## Leucyl-cystinyl aminopeptidase (Lnpep), Rattus norvegicus

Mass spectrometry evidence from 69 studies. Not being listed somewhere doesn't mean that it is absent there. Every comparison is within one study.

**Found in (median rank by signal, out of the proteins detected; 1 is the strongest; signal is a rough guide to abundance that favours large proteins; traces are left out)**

  cultured neuronal cells: no. 430 of 6300 (1 study)
  Sertoli cells: no. 450 of 4400 (1 study)
  spermatocytes: no. 540 of 4300 (1 study)
  cardiomyocyte-neuron co-culture: no. 500 of 2500 (1 study)
  spermatids: no. 660 of 4200 (1 study)
  NR8383 cells: no. 670 of 3700 (2 studies, 440 to 900)
  NR8383 macrophages: no. 420 of 1300 (1 study)
  bone marrow mesenchymal stromal cells: no. 1000 of 7300 (1 study)
  PC12 cells: no. 740 of 3600 (3 studies, 720 to 2100)
  right atrium: no. 980 of 5700 (1 study)
  left atrium: no. 980 of 5600 (1 study)
  cardiomyocytes: no. 810 of 3500 (4 studies, 730 to 1200)
  INS-1 832/13 cells: no. 810 of 3200 (1 study)
  left ventricle: no. 1100 of 5400 (1 study)
  atrial cardiomyocytes: no. 990 of 4400 (1 study)
  heart ventricle: no. 710 of 2100 (1 study)
  heart: no. 1000 of 4100 (8 studies, middle half 890 to 1200)
  heart left ventricle: no. 930 of 3400 (3 studies, 890 to 1500)
  right ventricle: no. 1200 of 5300 (1 study)
  glomerulus: no. 1300 of 6200 (1 study)
  biotube graft: no. 730 of 1600 (1 study)
  R28 cells: no. 1200 of 4200 (1 study)
  cardiac fibroblasts: no. 1000 of 2800 (1 study)
  INS-1E cells: no. 2100 of 10000 (1 study)
  C6 cells: no. 810 of 1300 (1 study)
  cochlea: no. 1000 of 2000 (1 study)
  primitive heart tube: no. 1900 of 7100 (1 study)
  cerebellum molecular layer: no. 1700 of 5100 (1 study)
  INS-1 cells: no. 1700 of 5000 (1 study)
  prostate: no. 1600 of 3900 (1 study)
  spleen: no. 1300 of 2600 (1 study)
  oligodendrocyte precursor cells: no. 1600 of 3400 (1 study)
  lateral septum: no. 1700 of 3800 (1 study)
  astrocytes: no. 1800 of 3700 (1 study)
  hippocampus: no. 2200 of 5600 (5 studies, 1900 to 3200)
  kidney tubules: no. 2500 of 5900 (1 study)
  heart primordium: no. 2700 of 7200 (1 study)
  testis: no. 1800 of 2900 (3 studies, 1700 to 2800)
  thymus: no. 2100 of 3800 (1 study)
  cerebellar white matter: no. 2300 of 4900 (1 study)
  lung: no. 2400 of 5100 (3 studies, 1700 to 2800)
  kidney: no. 2900 of 7300 (3 studies, 2200 to 3400)
  skeletal muscle: no. 2000 of 3400 (1 study)
  cerebral cortex: no. 2200 of 3900 (1 study)
  spinal cord: no. 2700 of 5500 (4 studies, 1600 to 4000)
  RCS cells: no. 2200 of 3400 (1 study)
  brain: no. 2500 of 3900 (3 studies, 1200 to 2900)
  frontal cortex: no. 3100 of 5800 (2 studies, 2900 to 3300)
  medial amygdala: no. 2800 of 4500 (1 study)
  trigeminal ganglion: no. 2900 of 4800 (1 study)
  submandibular gland: no. 3200 of 4700 (1 study)

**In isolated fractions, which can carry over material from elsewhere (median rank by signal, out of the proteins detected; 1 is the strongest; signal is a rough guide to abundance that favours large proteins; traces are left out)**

  L6 myoblasts, membranes: no. 420 of 6200 (1 study)
  cardiomyocytes, membranes and myofilaments: no. 200 of 1500 (1 study)
  PC12 cells, culture medium: no. 330 of 1900 (1 study)
  right ventricle, mitochondria: no. 520 of 2500 (1 study)
  INS-1E cells, membranes: no. 1300 of 9300 (1 study)
  INS-1E cells, nucleus: no. 2000 of 9300 (1 study)

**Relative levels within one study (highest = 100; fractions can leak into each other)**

  skeletal muscle 100, testis 78, lung 73, kidney 50
  microvascular fragment spheroids 100, angiotumoroids 82, tumor cell spheroids 46
  fractions of INS-1E cells: membranes 100, nucleus 66, whole 58, cytoplasm 8

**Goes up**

  angiotumoroid (tumor cells plus microvascular fragments) vs tumor cell spheroid [angiotumoroids of primary rat breast tumor cells co-cultured with adipose-derived microvascular fragments in low-attachment culture vs spheroids of primary rat breast tumor cells grown in low-attachment culture]: 1.7-fold (n=4)
  3 days of differentiation vs undifferentiated myoblasts [membrane-enriched fraction of rat L6 myoblast cell line differentiated into myotubes]: 1.5-fold (n=3)
  7-day myotubes vs undifferentiated myoblasts [membrane-enriched fraction of rat L6 myoblast cell line differentiated into myotubes]: 1.6-fold (n=3)

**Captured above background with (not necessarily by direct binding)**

  UV crosslinking vs no UV, after pacSph labelling [streptavidin pull-downs of pacSph-labelled sphingolipid-protein complexes from Sgpl1-knockout rat Ins1E cells]: 6.3-fold (n=4, technical repeats)

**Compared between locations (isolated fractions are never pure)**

  cardiac fibroblasts vs cardiomyocytes [Rattus norvegicus]: 2-fold lower (n=3)
  cytoplasm vs total lysate [Rattus norvegicus INS-1E cells]: 8.9-fold lower (n=3)
  tubules vs glomeruli, after ex vivo perifusion [Rattus norvegicus]: 3.6-fold lower (n=3)
  leg muscle vs kidney [Rattus norvegicus]: 2.2-fold higher (n=4)
  testis vs kidney [Rattus norvegicus]: 1.6-fold higher (n=4)